Os02g0729400 protein (Os02g0729400) in Oryza sativa [A0A0N7KG12]

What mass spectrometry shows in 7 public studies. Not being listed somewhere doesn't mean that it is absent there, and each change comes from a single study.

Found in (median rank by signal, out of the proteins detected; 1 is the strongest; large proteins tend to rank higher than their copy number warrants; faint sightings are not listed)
• leaf: rank 450 of 7700 (4 studies, 140 to 680)
• seedling: rank 480 of 4200 (1 study)
• shoot (Oryza sativa with Rhizoctonia solani): rank 1700 of 4300 (1 study)
• shoot: rank 1800 of 4300 (1 study)

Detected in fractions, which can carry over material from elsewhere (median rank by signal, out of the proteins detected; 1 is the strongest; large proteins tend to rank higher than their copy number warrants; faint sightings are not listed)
• chloroplasts, membranes: rank 110 of 440 (1 study)
• shoot, extracellular vesicles (Oryza sativa with Rhizoctonia solani): rank 630 of 3300 (1 study)
• shoot, extracellular vesicles: rank 860 of 3900 (1 study)